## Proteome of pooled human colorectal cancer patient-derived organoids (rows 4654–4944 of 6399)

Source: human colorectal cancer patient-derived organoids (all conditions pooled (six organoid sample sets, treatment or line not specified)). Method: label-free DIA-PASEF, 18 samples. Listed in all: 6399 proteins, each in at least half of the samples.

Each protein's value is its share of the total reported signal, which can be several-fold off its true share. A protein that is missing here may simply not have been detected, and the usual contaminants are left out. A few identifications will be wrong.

Ubiquitin carboxyl-terminal hydrolase 34 (USP34): 25 ppm; Ubiquitin carboxyl-terminal hydrolase 3 (USP3): 25 ppm; Glycosaminoglycan xylosylkinase (FAM20B): 25 ppm; Trafficking protein particle complex subunit 5 (TRAPPC5): 25 ppm; RNA-binding protein 33 (RBM33): 25 ppm; Aldo-keto reductase family 1 member C1 (AKR1C1): 25 ppm; 28S rRNA (uridine-N(3))-methyltransferase (SPOUT1): 25 ppm; Lysosomal thioesterase PPT2 (PPT2): 25 ppm; Peroxisomal membrane protein 11A (PEX11A): 25 ppm; Translation initiation factor IF-3, mitochondrial (MTIF3): 25 ppm; ATP-dependent RNA helicase DHX33 (DHX33): 25 ppm; Integrator complex subunit 11 (INTS11): 25 ppm; Liprin-alpha-1 (PPFIA1): 25 ppm; Translation factor GUF1, mitochondrial (GUF1): 25 ppm; SNARE-associated protein Snapin (SNAPIN): 25 ppm; Fatty-acid amide hydrolase 1 (FAAH): 25 ppm; Formin-1 (FMN1): 25 ppm; Sialidase-1 (NEU1): 25 ppm; CDK-activating kinase assembly factor MAT1 (MNAT1): 25 ppm; Rab-like protein 3 (RABL3): 25 ppm.
Fatty acyl-CoA reductase 1 (FAR1): 25 ppm; BTB/POZ domain-containing protein KCTD21 (KCTD21): 25 ppm; Mesoderm induction early response protein 1 (MIER1): 25 ppm; Transmembrane protein 11, mitochondrial (TMEM11): 25 ppm; Ras and Rab interactor 1 (RIN1): 25 ppm; Ribosome quality control complex subunit TCF25 (TCF25): 25 ppm; BTB/POZ domain-containing adapter for CUL3-mediated RhoA degradation protein 3 (KCTD10): 25 ppm; Inactive rhomboid protein 2 (RHBDF2): 24 ppm; tRNA-splicing endonuclease subunit Sen15 (TSEN15): 24 ppm; Mitofusin-2 (MFN2): 24 ppm; Ribosomal protein S6 kinase alpha-4 (RPS6KA4): 24 ppm; Protein AHNAK2 (AHNAK2): 24 ppm; tRNA (guanosine(18)-2'-O)-methyltransferase TARBP1 (TARBP1): 24 ppm; AF4/FMR2 family member 4 (AFF4): 24 ppm; Deoxyribonuclease-2-alpha (DNASE2): 24 ppm; Methylosome subunit pICln (CLNS1A): 24 ppm; Mediator of RNA polymerase II transcription subunit 25 (MED25): 24 ppm; RUS family member 1 (RUSF1): 24 ppm; Transcription initiation factor TFIID subunit 5 (TAF5): 24 ppm; Sodium/hydrogen exchanger 1 (SLC9A1): 24 ppm.
Caspase-2 (CASP2): 24 ppm; Integral membrane protein 2B (ITM2B): 24 ppm; Galactosylgalactosylxylosylprotein 3-beta-glucuronosyltransferase 3 (B3GAT3): 24 ppm; Kalirin (KALRN): 24 ppm; DNA methyltransferase 1-associated protein 1 (DMAP1): 24 ppm; E3 ubiquitin-protein ligase ZNF598 (ZNF598): 24 ppm; Survival of motor neuron-related-splicing factor 30 (SMNDC1): 24 ppm; Glutaminyl-peptide cyclotransferase-like protein (QPCTL): 24 ppm; Dual specificity mitogen-activated protein kinase kinase 7 (MAP2K7): 24 ppm; tRNA (guanine(6)-N(2))-methyltransferase THUMP3 (THUMPD3): 24 ppm; Selenide, water dikinase 2 (SEPHS2): 24 ppm; Transcriptional enhancer factor TEF-1 (TEAD1): 24 ppm; Neurabin-2 (PPP1R9B): 24 ppm; E3 ubiquitin-protein ligase UHRF2 (UHRF2): 24 ppm; C2 domain-containing protein 2 (C2CD2): 24 ppm; CTD small phosphatase-like protein (CTDSPL): 24 ppm; Fibronectin type-III domain-containing protein 3A (FNDC3A): 24 ppm; Transcriptional repressor p66-beta (GATAD2B): 24 ppm; Dedicator of cytokinesis protein 1 (DOCK1): 24 ppm; Guanine nucleotide-binding protein G(i) subunit alpha-1 (GNAI1): 24 ppm.
Copine-2 (CPNE2): 24 ppm; Semaphorin-3A (SEMA3A): 24 ppm; Cytosolic iron-sulfur assembly component 2B (CIAO2B): 24 ppm; Heme A synthase COX15 (COX15): 24 ppm; Leucine-rich repeat-containing protein 41 (LRRC41): 24 ppm; Complex I assembly factor TIMMDC1, mitochondrial (TIMMDC1): 24 ppm; KH homology domain-containing protein 4 (KHDC4): 24 ppm; Fibronectin type III domain-containing protein 3B (FNDC3B): 24 ppm; E3 ubiquitin-protein ligase TRIM32 (TRIM32): 24 ppm; Melanophilin (MLPH): 24 ppm; THAP domain-containing protein 11 (THAP11): 24 ppm; Carboxyl-terminal PDZ ligand of neuronal nitric oxide synthase protein (NOS1AP): 24 ppm; UDP-glucuronic acid decarboxylase 1 (UXS1): 24 ppm; Serpin B7 (SERPINB7): 24 ppm; Protein bicaudal D homolog 2 (BICD2): 24 ppm; Activating signal cointegrator 1 complex subunit 1 (ASCC1): 24 ppm; Volume-regulated anion channel subunit LRRC8E (LRRC8E): 24 ppm; F-box/LRR-repeat protein 12 (FBXL12): 24 ppm; Epithelial discoidin domain-containing receptor 1 (DDR1): 24 ppm; Polyamine-modulated factor 1 (PMF1): 24 ppm.
Serine/threonine-protein kinase Nek3 (NEK3): 24 ppm; DNA oxidative demethylase ALKBH2 (ALKBH2): 24 ppm; Trafficking protein particle complex subunit 11 (TRAPPC11): 24 ppm; Decreased expression in renal and prostate cancer protein (DERPC): 24 ppm; Phenylalanine--tRNA ligase, mitochondrial (FARS2): 24 ppm; Probable ATP-dependent RNA helicase DDX10 (DDX10): 24 ppm; Poly [ADP-ribose] polymerase 2 (PARP2): 24 ppm; Transmembrane protein 102 (TMEM102): 24 ppm; E3 ubiquitin-protein ligase HECTD1 (HECTD1): 24 ppm; Nucleolar MIF4G domain-containing protein 1 (NOM1): 24 ppm; pre-mRNA 3' end processing protein WDR33 (WDR33): 24 ppm; Ectonucleotide pyrophosphatase/phosphodiesterase family member 1 (ENPP1): 24 ppm; RNA-binding protein 27 (RBM27): 24 ppm; UPF0669 protein C6orf120 (C6orf120): 24 ppm; Alpha-1,6-mannosyl-glycoprotein 2-beta-N-acetylglucosaminyltransferase (MGAT2): 24 ppm; Pre-mRNA cleavage complex 2 protein Pcf11 (PCF11): 24 ppm; Mitogen-activated protein kinase 8 (MAPK8): 24 ppm; Regulatory-associated protein of mTOR (RPTOR): 24 ppm; Glia maturation factor beta (GMFB): 24 ppm; Kinesin-like protein KIFC1 (KIFC1): 24 ppm.
Protein PALS1 (PALS1): 24 ppm; Intraflagellar transport protein 81 homolog (IFT81): 24 ppm; Coiled-coil domain-containing protein 97 (CCDC97): 24 ppm; FERM domain-containing protein 8 (FRMD8): 24 ppm; Nucleolar and spindle-associated protein 1 (NUSAP1): 24 ppm; F-box/WD repeat-containing protein 9 (FBXW9): 24 ppm; Mitogen-activated protein kinase kinase kinase kinase 3 (MAP4K3): 23 ppm; Protein regulator of cytokinesis 1 (PRC1): 23 ppm; Catechol O-methyltransferase domain-containing protein 1 (COMTD1): 23 ppm; Proto-oncogene c-Rel (REL): 23 ppm; Protein-S-isoprenylcysteine O-methyltransferase (ICMT): 23 ppm; Sentrin-specific protease 1 (SENP1): 23 ppm; Ras GTPase-activating-like protein IQGAP2 (IQGAP2): 23 ppm; HMG domain-containing protein 4 (HMGXB4): 23 ppm; Glutaminase liver isoform, mitochondrial (GLS2): 23 ppm; Xyloside xylosyltransferase 1 (XXYLT1): 23 ppm; Ferritin light chain (FTL): 23 ppm; Prolow-density lipoprotein receptor-related protein 1 (LRP1): 23 ppm; NFATC2-interacting protein (NFATC2IP): 23 ppm; Retinal rod rhodopsin-sensitive cGMP 3',5'-cyclic phosphodiesterase subunit delta (PDE6D): 23 ppm.
Membrane-bound glycerophospholipid O-acyltransferase 2 (MBOAT2): 23 ppm; Transcription factor CP2-like protein 1 (TFCP2L1): 23 ppm; Disintegrin and metalloproteinase domain-containing protein 15 (ADAM15): 23 ppm; Neurobeachin-like protein 1 (NBEAL1): 23 ppm; Queuine tRNA-ribosyltransferase catalytic subunit 1 (QTRT1): 23 ppm; GPN-loop GTPase 2 (GPN2): 23 ppm; Large ribosomal subunit protein mL42 (MRPL42): 23 ppm; Microtubule-associated serine/threonine-protein kinase 2 (MAST2): 23 ppm; Serine/threonine-protein kinase TAO2 (TAOK2): 23 ppm; Transcription factor BTF3 (BTF3): 23 ppm; Myogenesis-regulating glycosidase (MYORG): 23 ppm; E3 ubiquitin-protein ligase RNF14 (RNF14): 23 ppm; H(+)/Cl(-) exchange transporter 3 (CLCN3): 23 ppm; Sphingomyelin phosphodiesterase 2 (SMPD2): 23 ppm; Interferon-induced 35 kDa protein (IFI35): 23 ppm; GDP-D-glucose phosphorylase 1 (GDPGP1): 23 ppm; IgG receptor FcRn large subunit p51 (FCGRT): 23 ppm; Nectin-2 (NECTIN2): 23 ppm; Peroxisomal targeting signal 1 receptor (PEX5): 23 ppm; Non-receptor tyrosine-protein kinase TYK2 (TYK2): 23 ppm.
Golgi integral membrane protein 4 (GOLIM4): 23 ppm; tRNA-dihydrouridine(47) synthase [NAD(P)(+)]-like (DUS3L): 23 ppm; Nicastrin (NCSTN): 23 ppm; Bis(monoacylglycero)phosphate synthase CLN5 (CLN5): 23 ppm; Axin interactor, dorsalization-associated protein (AIDA): 23 ppm; E3 ubiquitin-protein ligase MYCBP2 (MYCBP2): 23 ppm; Short-chain specific acyl-CoA dehydrogenase, mitochondrial (ACADS): 23 ppm; Ribosomal oxygenase 2 (RIOX2): 23 ppm; Calmodulin-regulated spectrin-associated protein 2 (CAMSAP2): 23 ppm; GATOR1 complex protein NPRL3 (NPRL3): 23 ppm; Serine/threonine-protein kinase/endoribonuclease IRE2 (ERN2): 23 ppm; Coiled-coil domain-containing protein 12 (CCDC12): 23 ppm; BRISC and BRCA1-A complex member 1 (BABAM1): 23 ppm; Peptidyl-prolyl cis-trans isomerase FKBP11 (FKBP11): 23 ppm; BAG family molecular chaperone regulator 4 (BAG4): 23 ppm; Glomulin (GLMN): 23 ppm; NF-X1-type zinc finger protein NFXL1 (NFXL1): 23 ppm; Coiled-coil domain-containing protein 117 (CCDC117): 23 ppm; Protein YIF1A (YIF1A): 23 ppm; Mediator of RNA polymerase II transcription subunit 8 (MED8): 23 ppm.
FERM, ARHGEF and pleckstrin domain-containing protein 2 (FARP2): 23 ppm; Mediator of RNA polymerase II transcription subunit 9 (MED9): 23 ppm; Splicing regulator ARVCF (ARVCF): 23 ppm; Tumor-associated calcium signal transducer 2 (TACSTD2): 23 ppm; Rho GTPase-activating protein 26 (ARHGAP26): 23 ppm; Mitochondrial peptide methionine sulfoxide reductase (MSRA): 23 ppm; E3 SUMO-protein ligase ZNF451 (ZNF451): 23 ppm; UPF0696 protein C11orf68 (C11orf68): 23 ppm; Bridge-like lipid transfer protein family member 3A (BLTP3A): 23 ppm; N-acylneuraminate-9-phosphatase (NANP): 23 ppm; Tumor protein p63-regulated gene 1-like protein (TPRG1L): 23 ppm; Serine/threonine-protein phosphatase 6 regulatory ankyrin repeat subunit C (ANKRD52): 23 ppm; Zinc finger MYM-type protein 4 (ZMYM4): 23 ppm; Di-N-acetylchitobiase (CTBS): 23 ppm; Terminal nucleotidyltransferase 4B (TENT4B): 23 ppm; Methionine synthase (MTR): 23 ppm; GMP reductase 1 (GMPR): 23 ppm; Transcription factor JunD (JUND): 23 ppm; UPF0489 protein C5orf22 (C5orf22): 23 ppm; Transcription elongation factor, mitochondrial (TEFM): 23 ppm.
RNA-binding protein 5 (RBM5): 23 ppm; Transcription factor SPT20 homolog (SUPT20H): 23 ppm; Large ribosomal subunit protein uL10m (MRPL10): 23 ppm; Citron Rho-interacting kinase (CIT): 23 ppm; Nucleotide exchange factor SIL1 (SIL1): 23 ppm; Microprocessor complex subunit DGCR8 (DGCR8): 23 ppm; Mitofusin-1 (MFN1): 23 ppm; Ephrin type-B receptor 4 (EPHB4): 23 ppm; Tensin-4 (TNS4): 23 ppm; Nectin-4 (NECTIN4): 23 ppm; COP9 signalosome complex subunit 8 (COPS8): 22 ppm; Methionine-R-sulfoxide reductase B2, mitochondrial (MSRB2): 22 ppm; HLA class I histocompatibility antigen, C alpha chain (HLA-C): 22 ppm; Sorting nexin-7 (SNX7): 22 ppm; Fasciculation and elongation protein zeta-2 (FEZ2): 22 ppm; Armadillo repeat-containing protein 8 (ARMC8): 22 ppm; Alpha-catulin (CTNNAL1): 22 ppm; Cytochrome P450 4F12 (CYP4F12): 22 ppm; Na(+)/H(+) exchange regulatory cofactor NHE-RF2 (NHERF2): 22 ppm; NAD kinase (NADK): 22 ppm.
AT-rich interactive domain-containing protein 2 (ARID2): 22 ppm; CCAAT/enhancer-binding protein beta (CEBPB): 22 ppm; Attractin (ATRN): 22 ppm; Probable phospholipid-transporting ATPase IIA (ATP9A): 22 ppm; Calcyphosin (CAPS): 22 ppm; Anaphase-promoting complex subunit 10 (ANAPC10): 22 ppm; CGG triplet repeat-binding protein 1 (CGGBP1): 22 ppm; Genetic suppressor element 1 (GSE1): 22 ppm; Myelin basic protein (MBP): 22 ppm; DNA-directed RNA polymerase I subunit RPA43 (POLR1F): 22 ppm; Mitochondrial fission regulator 1 (MTFR1): 22 ppm; Nucleolar protein 8 (NOL8): 22 ppm; Tuberin (TSC2): 22 ppm; Transcription initiation factor TFIID subunit 2 (TAF2): 22 ppm; PAN2-PAN3 deadenylation complex subunit PAN3 (PAN3): 22 ppm; Nucleoside diphosphate kinase homolog 7 (NME7): 22 ppm; Tumor necrosis factor receptor superfamily member 10A (TNFRSF10A): 22 ppm; Quinone oxidoreductase-like protein 1 (CRYZL1): 22 ppm; Max-like protein X (MLX): 22 ppm; Methylmalonic aciduria type A protein, mitochondrial (MMAA): 22 ppm.
Microspherule protein 1 (MCRS1): 22 ppm; PRA1 family protein 2 (PRAF2): 22 ppm; Mediator of RNA polymerase II transcription subunit 19 (MED19): 22 ppm; Krueppel-like factor 5 (KLF5): 22 ppm; Serine/threonine-protein kinase Sgk2 (SGK2): 22 ppm; DNA replication complex GINS protein SLD5 (GINS4): 22 ppm; Sharpin (SHARPIN): 22 ppm; TATA box-binding protein-like 1 (TBPL1): 22 ppm; F-box only protein 21 (FBXO21): 22 ppm; Tetratricopeptide repeat protein 21B (TTC21B): 22 ppm; Septin-6 (SEPTIN6): 22 ppm; C1GALT1-specific chaperone 1 (C1GALT1C1): 22 ppm; Protein GPR107 (GPR107): 22 ppm; Ubiquitin carboxyl-terminal hydrolase 40 (USP40): 22 ppm; NEDD4-binding protein 1 (N4BP1): 22 ppm; Prostatic acid phosphatase (ACP3): 22 ppm; Sulfiredoxin-1 (SRXN1): 22 ppm; Cyclin-dependent kinases regulatory subunit 2 (CKS2): 22 ppm; Tubulin beta-2A chain (TUBB2A): 22 ppm; Tetratricopeptide repeat protein 4 (TTC4): 22 ppm.
Ras-related protein Rab-13 (RAB13): 22 ppm; Spectrin beta chain, erythrocytic (SPTB): 22 ppm; Neogenin (NEO1): 22 ppm; Armadillo repeat-containing protein 6 (ARMC6): 22 ppm; Inactive hydroxysteroid dehydrogenase-like protein 1 (HSDL1): 22 ppm; Sodium-coupled neutral amino acid symporter 2 (SLC38A2): 22 ppm; Mitochondrial enolase superfamily member 1 (ENOSF1): 22 ppm; DNA-directed RNA polymerase, mitochondrial (POLRMT): 22 ppm; Torsin-3A (TOR3A): 22 ppm; Vitamin K epoxide reductase complex subunit 1 (VKORC1): 22 ppm; Versican core protein (VCAN): 22 ppm; Protein unc-119 homolog A (UNC119): 22 ppm; Syntaxin-binding protein 6 (STXBP6): 22 ppm; Coxsackievirus and adenovirus receptor (CXADR): 22 ppm; S1 RNA-binding domain-containing protein 1 (SRBD1): 22 ppm; Phospholysine phosphohistidine inorganic pyrophosphate phosphatase (LHPP): 22 ppm; Protein-arginine deiminase type-2 (PADI2): 22 ppm; Calmodulin-like protein 4 (CALML4): 22 ppm; Liver carboxylesterase 1 (CES1): 22 ppm; E3 ubiquitin-protein transferase MAEA (MAEA): 22 ppm.
G-protein coupled receptor-associated protein LMBRD2 (LMBRD2): 22 ppm; AP-4 complex subunit beta-1 (AP4B1): 22 ppm; WD repeat-containing protein 7 (WDR7): 22 ppm; Putative RNA-binding protein 15B (RBM15B): 22 ppm; Son of sevenless homolog 1 (SOS1): 22 ppm; Zinc finger protein 384 (ZNF384): 22 ppm; Rho guanine nucleotide exchange factor 11 (ARHGEF11): 22 ppm; Mitochondrial mRNA pseudouridine synthase RPUSD3 (RPUSD3): 22 ppm; Mitochondrial ribosome-associated GTPase 1 (MTG1): 22 ppm; Ras-related GTP-binding protein A (RRAGA): 22 ppm; Peroxisomal carnitine O-octanoyltransferase (CROT): 22 ppm; Unconventional myosin-VIIb (MYO7B): 22 ppm; Dual specificity protein phosphatase 23 (DUSP23): 22 ppm; Mediator of RNA polymerase II transcription subunit 10 (MED10): 22 ppm; NF-kappa-B inhibitor epsilon (NFKBIE): 22 ppm; Centrosomal protein of 97 kDa (CEP97): 22 ppm; Non-lysosomal glucosylceramidase (GBA2): 22 ppm; Hormone-sensitive lipase (LIPE): 22 ppm; Nuclear cap-binding protein subunit 3 (NCBP3): 22 ppm; Essential MCU regulator, mitochondrial (SMDT1): 21 ppm.
Rho GTPase-activating protein 32 (ARHGAP32): 21 ppm; Proline-rich acidic protein 1 (PRAP1): 21 ppm; E3 ubiquitin-protein ligase UBR2 (UBR2): 21 ppm; Peroxisomal membrane protein PEX16 (PEX16): 21 ppm; Isobutyryl-CoA dehydrogenase, mitochondrial (ACAD8): 21 ppm; Protein CUSTOS (CUSTOS): 21 ppm; Up-regulator of cell proliferation (URGCP): 21 ppm; G patch domain-containing protein 1 (GPATCH1): 21 ppm; Histone-lysine N-methyltransferase EHMT1 (EHMT1): 21 ppm; Ubiquitin carboxyl-terminal hydrolase 43 (USP43): 21 ppm; Transmembrane emp24 domain-containing protein 4 (TMED4): 21 ppm.